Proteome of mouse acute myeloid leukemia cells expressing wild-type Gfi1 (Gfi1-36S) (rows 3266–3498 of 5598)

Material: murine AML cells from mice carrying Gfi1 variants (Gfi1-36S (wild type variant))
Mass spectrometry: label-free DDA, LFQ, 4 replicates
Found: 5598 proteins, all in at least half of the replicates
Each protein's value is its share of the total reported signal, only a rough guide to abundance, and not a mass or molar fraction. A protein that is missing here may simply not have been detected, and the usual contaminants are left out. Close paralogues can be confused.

symbol	accession	protein name	amount (ppm)	found in
Mcm3ap	Q9WUU9	Germinal-center associated nuclear protein	23	4/4
Mtnd5	P03921	NADH-ubiquinone oxidoreductase chain 5	23	4/4
Prmt7	Q922X9	Protein arginine N-methyltransferase 7	23	4/4
Dph5	Q9CWQ0	Diphthine methyl ester synthase	23	4/4
Dctn4	Q8CBY8	Dynactin subunit 4	23	4/4
Tfrc	Q62351	Transferrin receptor protein 1	23	4/4
Actr5	Q80US4	Actin-related protein 5	23	4/4
Vrk3	Q8K3G5	Serine/threonine-protein kinase VRK3	23	4/4
Crot	Q9DC50	Peroxisomal carnitine O-octanoyltransferase	23	4/4
Cpox	P36552	Oxygen-dependent coproporphyrinogen-III oxidase, mitochondrial	23	4/4
Ly9	Q01965	T-lymphocyte surface antigen Ly-9	23	4/4
Haao	Q78JT3	3-hydroxyanthranilate 3,4-dioxygenase	23	4/4
Mrps34	Q9JIK9	Small ribosomal subunit protein mS34	23	4/4
Vps28	Q9D1C8	Vacuolar protein sorting-associated protein 28 homolog	23	4/4
Rsf1	E9PWW9	Remodeling and spacing factor 1	23	4/4
Igtp	Q9DCE9	Immunity-related GTPase family M protein 3	23	4/4
Plgrkt	Q9D3P8	Plasminogen receptor (KT)	23	4/4
Commd10	Q8JZY2	COMM domain-containing protein 10	23	4/4
Adissp	Q9D1K7	Adipose-secreted signaling protein	23	4/4
Csnk1d	Q9DC28	Casein kinase I isoform delta	23	4/4
B4galt1	P15535	Beta-1,4-galactosyltransferase 1	23	4/4
Tigar	Q8BZA9	Fructose-2,6-bisphosphatase TIGAR	23	4/4
Cyfip2	Q5SQX6	Cytoplasmic FMR1-interacting protein 2	23	4/4
Rbm4b/Rbm4	Q8VE92	RNA-binding protein 4B	23	4/4
Terf2ip	Q91VL8	Telomeric repeat-binding factor 2-interacting protein 1	23	4/4
Mtm1	Q9Z2C5	Myotubularin	23	4/4
Kgd4	Q9CQX8	Alpha-ketoglutarate dehydrogenase component 4	23	4/4
P4ha1	Q60715	Prolyl 4-hydroxylase subunit alpha-1	23	4/4
Ctc1	Q5SUQ9	CST complex subunit CTC1	23	4/4
Rbks	Q8R1Q9	Ribokinase	23	4/4
Acot2	Q9QYR9	Acyl-coenzyme A thioesterase 2, mitochondrial	23	4/4
Stx5	Q8K1E0	Syntaxin-5	23	4/4
Ppp1r12c	Q3UMT1	Protein phosphatase 1 regulatory subunit 12C	23	4/4
Strip1	Q8C079	Striatin-interacting protein 1	23	4/4
Cxxc1	Q9CWW7	CXXC-type zinc finger protein 1	23	4/4
Rab5a	Q9CQD1	Ras-related protein Rab-5A	23	4/4
Wtap	Q9ER69	Pre-mRNA-splicing regulator WTAP	23	4/4
Mrpl3	Q99N95	Large ribosomal subunit protein uL3m	23	4/4
Pole2	O54956	DNA polymerase epsilon subunit 2	23	4/4
Mrps10	Q80ZK0	Small ribosomal subunit protein uS10m	23	4/4
Tbc1d22a	Q8R5A6	TBC1 domain family member 22A	23	4/4
Wdr70	Q3TWF6	WD repeat-containing protein 70	22	4/4
Ppp3cb	P48453	Serine/threonine-protein phosphatase 2B catalytic subunit beta isoform	22	4/4
Ccdc86	Q9JJ89	Coiled-coil domain-containing protein 86	22	4/4
Ppfia1	B2RXW8	Ppfia1 protein	22	4/4
Lrch3	Q8BVU0	DISP complex protein LRCH3	22	4/4
Sec24d	Q6NXL1	SEC24 homolog D, COPII coat complex component	22	4/4
Brd1	G5E8P1	Bromodomain-containing protein 1	22	4/4
Hspa13	Q8BM72	Heat shock 70 kDa protein 13	22	4/4
Rbm5	Q91YE7	RNA-binding protein 5	22	4/4
Mrpl45	Q9D0Q7	Large ribosomal subunit protein mL45	22	4/4
Nbn	Q9R207	Nibrin	22	4/4
Mix23	Q8R3Q6	Protein MIX23	22	4/4
Uck2	Q99PM9	Uridine-cytidine kinase 2	22	4/4
Rreb1	Q3UH06	Ras-responsive element-binding protein 1	22	4/4
Slc2a6	Q3UDF0	Solute carrier family 2, facilitated glucose transporter member 6	22	4/4
Nubp2	Q9R061	Cytosolic Fe-S cluster assembly factor NUBP2	22	4/4
Rhot2	Q8JZN7	Mitochondrial Rho GTPase 2	22	4/4
Pip4k2c	Q91XU3	Phosphatidylinositol 5-phosphate 4-kinase type-2 gamma	22	4/4
Coq9	Q8K1Z0	Ubiquinone biosynthesis protein COQ9, mitochondrial	22	4/4
Aim2	Q91VJ1	Interferon-inducible protein AIM2	22	4/4
Rab3d	P35276	Ras-related protein Rab-3D	22	4/4
Pan3	Q640Q5	PAN2-PAN3 deadenylation complex subunit Pan3	22	4/4
Exog	Q8C163	Nuclease EXOG, mitochondrial	22	4/4
Mrps27	Q8BK72	Small ribosomal subunit protein mS27	22	4/4
Ncaph2	Q8BSP2	Condensin-2 complex subunit H2	22	4/4
Bles03	Q8VD62	UPF0696 protein C11orf68 homolog	22	4/4
Mrpl17	Q9D8P4	Large ribosomal subunit protein bL17m	22	4/4
Csf1r	P09581	Macrophage colony-stimulating factor 1 receptor	22	4/4
Lcmt1	A2RTH5	Leucine carboxyl methyltransferase 1	22	4/4
Iws1	Q8C1D8	Protein IWS1 homolog	22	4/4
Ddx51	Q6P9R1	ATP-dependent RNA helicase DDX51	22	4/4
Bag5	Q8CI32	BAG family molecular chaperone regulator 5	22	4/4
Golim4	Q8BXA1	Golgi integral membrane protein 4	22	4/4
Nfkbib	Q60778	NF-kappa-B inhibitor beta	22	4/4
Spc24	Q9D083	Kinetochore protein Spc24	22	4/4
H2-DMb1	Q31094	H2-M beta1	22	4/4
Parg	O88622	Poly(ADP-ribose) glycohydrolase	22	4/4
Ptp4a2	O70274	Protein tyrosine phosphatase type IVA 2	22	4/4
Chp1	P61022	Calcineurin B homologous protein 1	22	4/4
Osbpl9	A2A8Z1	Oxysterol-binding protein-related protein 9	22	4/4
Fnbp4	Q6ZQ03	Formin-binding protein 4	22	4/4
Arhgef18	Q6P9R4	Rho guanine nucleotide exchange factor 18	22	4/4
Bccip	Q9CWI3	BRCA2 and CDKN1A-interacting protein	22	4/4
Dhx8	A2A4P0	ATP-dependent RNA helicase DHX8	22	4/4
Tor1a	Q9ER39	Torsin-1A	22	4/4
Septin10	Q8C650	Septin-10	22	4/4
Cog1	Q9Z160	Conserved oligomeric Golgi complex subunit 1	22	4/4
Mrpl13	Q9D1P0	Large ribosomal subunit protein uL13m	22	4/4
Pcf11	G3X9Z4	Pre-mRNA cleavage complex 2 protein Pcf11	22	4/4
Vezf1	Q5SXC4	Vascular endothelial zinc finger 1	22	4/4
Scfd2	Q8BTY8	Sec1 family domain-containing protein 2	22	4/4
Pmf1	Q9CPV5	Polyamine-modulated factor 1	22	4/4
Hgh1	Q8C3I8	Protein HGH1 homolog	22	4/4
Ercc4	Q9QZD4	DNA repair endonuclease XPF	22	4/4
Hsd11b1	P50172	11-beta-hydroxysteroid dehydrogenase 1	22	4/4
Tbc1d17	Q8BYH7	TBC1 domain family member 17	22	4/4
Terf2	O35144	Telomeric repeat-binding factor 2	22	4/4
Krr1	Q8BGA5	KRR1 small subunit processome component homolog	22	4/4
Kif20a	P97329	Kinesin-like protein KIF20A	22	4/4
Aatk	Q80YE4	Serine/threonine-protein kinase LMTK1	22	4/4
Vps13a	Q5H8C4	Intermembrane lipid transfer protein VPS13A	22	4/4
Med12	A2AGH6	Mediator of RNA polymerase II transcription subunit 12	22	4/4
Sorl1	O88307	Sortilin-related receptor	22	4/4
Pcbd2	Q9CZL5	Pterin-4-alpha-carbinolamine dehydratase 2	22	4/4
Cep192	E9Q4Y4	Centrosomal protein 192	22	4/4
Cyp4f16	Q99N17	Cytochrome P450 CYP4F16	22	4/4
Epha2	Q03145	Ephrin type-A receptor 2	21	4/4
Nol10	Q5RJG1	Nucleolar protein 10	21	4/4
Vipas39	Q8BGQ1	Spermatogenesis-defective protein 39 homolog	21	4/4
Hltf	Q6PCN7	Helicase-like transcription factor	21	4/4
Mgat2	Q921V5	Alpha-1,6-mannosyl-glycoprotein 2-beta-N-acetylglucosaminyltransferase	21	4/4
Ints2	Q80UK8	Integrator complex subunit 2	21	4/4
Ilvbl	Q8BU33	2-hydroxyacyl-CoA lyase 2	21	4/4
Msrb1	Q9JLC3	Methionine-R-sulfoxide reductase B1	21	4/4
Renbp	P82343	N-acylglucosamine 2-epimerase	21	4/4
Mpc2	Q9D023	Mitochondrial pyruvate carrier 2	21	4/4
Actr8	Q8R2S9	Actin-related protein 8	21	4/4
Wdr90	Q6ZPG2	WD repeat-containing protein 90	21	4/4
Ints11	Q9CWS4	Integrator complex subunit 11	21	4/4
Ttc27	Q8CD92	Tetratricopeptide repeat protein 27	21	4/4
Zc3h13	E9Q784	Zinc finger CCCH domain-containing protein 13	21	4/4
Cntrl	A2AL36	Centriolin	21	4/4
Mrps5	Q99N87	Small ribosomal subunit protein uS5m	21	4/4
Bloc1s2	Q9CWG9	Biogenesis of lysosome-related organelles complex 1 subunit 2	21	4/4
Ddx54	Q8K4L0	ATP-dependent RNA helicase DDX54	21	4/4
Nat2	P50295	Arylamine N-acetyltransferase 2	21	4/4
Gtf2e1	Q9D0D5	General transcription factor IIE subunit 1	21	4/4
Asf1b	Q9DAP7	Histone chaperone ASF1B	21	4/4
Spryd4	Q91WK1	SPRY domain-containing protein 4	21	4/4
Pih1d1	Q9CQJ2	PIH1 domain-containing protein 1	21	4/4
Unc119	Q9Z2R6	Protein unc-119 homolog A	21	4/4
Hs1bp3	Q3TC93	HCLS1-binding protein 3	21	4/4
Rbck1	Q9WUB0	RanBP-type and C3HC4-type zinc finger-containing protein 1	21	4/4
Bckdk	O55028	Branched-chain alpha-ketoacid dehydrogenase kinase	21	4/4
Med27	Q9DB40	Mediator of RNA polymerase II transcription subunit 27	21	4/4
Pbk	Q9JJ78	Lymphokine-activated killer T-cell-originated protein kinase	21	4/4
Kdelr2	Q9CQM2	ER lumen protein-retaining receptor 2	21	4/4
Slc15a4	Q91W98	Solute carrier family 15 member 4	21	4/4
Nsd1	O88491	Histone-lysine N-methyltransferase, H3 lysine-36 specific	21	4/4
Arl11	Q6P3A9	ADP-ribosylation factor-like protein 11	21	4/4
Dctn3	Q9Z0Y1	Dynactin subunit 3	21	4/4
Zfx	P17012	Zinc finger X-chromosomal protein	21	4/4
Sowahc	Q8C0J6	Ankyrin repeat domain-containing protein SOWAHC	21	4/4
Cmc2	Q8K199	COX assembly mitochondrial protein 2 homolog	21	4/4
Max	P28574	Protein max	21	4/4
Polr2l	P62876	DNA-directed RNA polymerases I, II, and III subunit RPABC5	21	4/4
Ripor2	Q80U16	Rho family-interacting cell polarization regulator 2	21	4/4
Tarbp1	E9Q368	tRNA (guanosine(18)-2'-O)-methyltransferase TARBP1	21	4/4
Cops7b	Q8BV13	COP9 signalosome complex subunit 7b	21	4/4
Faim	Q9WUD8	Fas apoptotic inhibitory molecule 1	21	4/4
Camk2g/Camk2b	Q923T9	Calcium/calmodulin-dependent protein kinase type II subunit gamma	21	4/4
Mrpl39	Q9JKF7	Large ribosomal subunit protein mL39	21	4/4
Atxn3	Q9CVD2	Ataxin-3	21	4/4
Med17	Q8VCD5	Mediator of RNA polymerase II transcription subunit 17	21	4/4
Eif2d	Q61211	Eukaryotic translation initiation factor 2D	21	4/4
Lactb2	Q99KR3	Endoribonuclease LACTB2	21	4/4
Pik3c3	Q6PF93	Phosphatidylinositol 3-kinase catalytic subunit type 3	21	4/4
B3gnt8	Q8R3I9	UDP-GlcNAc:betaGal beta-1,3-N-acetylglucosaminyltransferase 8	20	4/4
Brox	Q8K2Q7	BRO1 domain-containing protein BROX	20	4/4
Syf2	Q9D198	Pre-mRNA-splicing factor SYF2	20	4/4
Acot11	Q8VHQ9	Acyl-coenzyme A thioesterase 11	20	4/4
Mau2	Q9D2X5	MAU2 chromatid cohesion factor homolog	20	4/4
Cpped1	Q8BFS6	Serine/threonine-protein phosphatase CPPED1	20	4/4
Itgav	P43406	Integrin alpha-V	20	4/4
Gcat	O88986	2-amino-3-ketobutyrate coenzyme A ligase, mitochondrial	20	4/4
Khk	P97328	Ketohexokinase	20	4/4
Lars2	Q8VDC0	Probable leucine--tRNA ligase, mitochondrial	20	4/4
Serinc3	Q9QZI9	Serine incorporator 3	20	4/4
Slx9	P58468	Ribosome biogenesis protein SLX9 homolog	20	4/4
Ncbp2	Q9CQ49	Nuclear cap-binding protein subunit 2	20	4/4
Tsc22d4	Q9EQN3	TSC22 domain family protein 4	20	4/4
Abcd2	Q61285	ATP-binding cassette sub-family D member 2	20	4/4
Chil4	Q91Z98	Chitinase-like protein 4	20	4/4
Slc25a20	Q9Z2Z6	Mitochondrial carnitine/acylcarnitine carrier protein	20	4/4
Mff	Q6PCP5	Mitochondrial fission factor	20	4/4
Ptges2	Q8BWM0	Prostaglandin E synthase 2	20	4/4
Supv3l1	Q80YD1	ATP-dependent RNA helicase SUPV3L1, mitochondrial	20	4/4
Nudcd3	Q8R1N4	NudC domain-containing protein 3	20	4/4
Armc10	Q9D0L7	Armadillo repeat-containing protein 10	20	4/4
Mrpl23	O35972	Large ribosomal subunit protein uL23m	20	4/4
Spen	Q62504	Msx2-interacting protein	20	4/4
Bcas3	Q8CCN5	BCAS3 microtubule associated cell migration factor	20	4/4
Scpep1	Q920A5	Retinoid-inducible serine carboxypeptidase	20	4/4
Trappc5	Q9CQA1	Trafficking protein particle complex subunit 5	20	4/4
Pira2	F8VQ94	Paired-Ig-like receptor A2	20	4/4
Mdp1	Q9D967	Magnesium-dependent phosphatase 1	20	4/4
Wdr73	Q9CWR1	Integrator complex assembly factor WDR73	20	4/4
Tia1	P52912	Cytotoxic granule associated RNA binding protein TIA1	20	4/4
Pdk3	Q922H2	[Pyruvate dehydrogenase (acetyl-transferring)] kinase isozyme 3, mitochondrial	20	4/4
Mbd1	Q9Z2E2	Methyl-CpG-binding domain protein 1	20	4/4
Cit	P49025	Citron Rho-interacting kinase	20	4/4
Nek7	Q9ES74	Serine/threonine-protein kinase Nek7	20	4/4
Cdc123	Q8CII2	Translation initiation factor eIF2 assembly protein	20	4/4
Gcc2	Q8CHG3	GRIP and coiled-coil domain-containing protein 2	20	4/4
Rps6ka4	Q9Z2B9	Ribosomal protein S6 kinase alpha-4	20	4/4
Taf4	E9QAP7	TATA-box binding protein associated factor 4	20	4/4
Fkbp11	Q9D1M7	Peptidyl-prolyl cis-trans isomerase FKBP11	20	4/4
Haus4	Q8BFT2	HAUS augmin-like complex subunit 4	20	4/4
Crk	Q64010	Adapter molecule crk	20	4/4
Tbcc	Q8VCN9	Tubulin-specific chaperone C	20	4/4
Prkab1	Q9R078	5'-AMP-activated protein kinase subunit beta-1	20	4/4
Med25	Q8VCB2	Mediator of RNA polymerase II transcription subunit 25	20	4/4
Rsbn1	Q80T69	Lysine-specific demethylase 9	20	4/4
Emc3	Q99KI3	ER membrane protein complex subunit 3	20	4/4
Galnt2	Q6PB93	Polypeptide N-acetylgalactosaminyltransferase 2	20	4/4
Snx30	Q8CE50	Sorting nexin-30	20	4/4
Pclaf	Q9CQX4	PCNA-associated factor	20	4/4
Fbn1	Q61554	Fibrillin-1	20	4/4
Smc5	Q8CG46	Structural maintenance of chromosomes protein 5	20	4/4
Phactr4	Q501J7	Phosphatase and actin regulator 4	20	4/4
Ndufb8	Q9D6J5	NADH dehydrogenase [ubiquinone] 1 beta subcomplex subunit 8, mitochondrial	20	4/4
Usf1	Q61069	Upstream stimulatory factor 1	20	4/4
Serhl	Q9EPB5	Serine hydrolase-like protein	20	4/4
Psme3ip1	Q91WE2	PSME3-interacting protein	20	4/4
Jagn1	Q5XKN4	Protein jagunal homolog 1	20	4/4
Nck1	Q99M51	SH2/SH3 adapter protein Nck1	20	4/4
Ralgapb	Q8BQZ4	Ral GTPase-activating protein subunit beta	20	4/4
Rgs14	P97492	Regulator of G-protein signaling 14	20	4/4
Ormdl2	Q9CQZ0	ORM1-like protein 2	20	4/4
Nol9	Q3TZX8	Polynucleotide 5'-hydroxyl-kinase NOL9	20	4/4
Stau1	Q9Z108	Double-stranded RNA-binding protein Staufen homolog 1	20	4/4
Dnajc1	Q61712	DnaJ homolog subfamily C member 1	20	4/4
Epn1	Q80VP1	Epsin-1	20	4/4
Hectd4	E9Q2E4	HECT domain E3 ubiquitin protein ligase 4	20	4/4
Ube2e1/Ube2e2	P52482	Ubiquitin-conjugating enzyme E2 E1	20	4/4
Znf326	O88291	DBIRD complex subunit ZNF326	20	4/4
Rpap1	Q80TE0	RNA polymerase II-associated protein 1	20	4/4
Lsm6	P62313	U6 snRNA-associated Sm-like protein LSm6	20	2/4
Trabd	Q99JY4	TraB domain-containing protein	20	4/4
Cep55	Q8BT07	Centrosomal protein of 55 kDa	20	4/4
Tgtp1	Q62293	T-cell-specific guanine nucleotide triphosphate-binding protein 1	20	4/4
Arfgap3	Q9D8S3	ADP-ribosylation factor GTPase-activating protein 3	20	4/4